== ro60 (Zgc:123046), Danio rerio [Q32PV8] ==

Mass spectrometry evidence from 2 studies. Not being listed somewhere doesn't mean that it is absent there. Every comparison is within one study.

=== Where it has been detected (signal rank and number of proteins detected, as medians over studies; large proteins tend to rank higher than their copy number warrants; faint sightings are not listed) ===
* PAC2 cells	no. 2700 of 6400 (1 study)
* larva	no. 4200 of 6000 (1 study)

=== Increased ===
* day 14 (stationary phase) vs day 8 (exponential phase) — zebrafish PAC2 embryonic cell line cultured cells — 1.6-fold (n=4)
* day 28 (late stationary phase) vs day 4 (early exponential phase) — zebrafish PAC2 embryonic cell line cultured cells — 1.7-fold (n=3)
* day 18 (early stationary phase) vs day 7 (mid-exponential phase) — zebrafish PAC2 embryonic cell line cultured cells — 1.9-fold (n=3)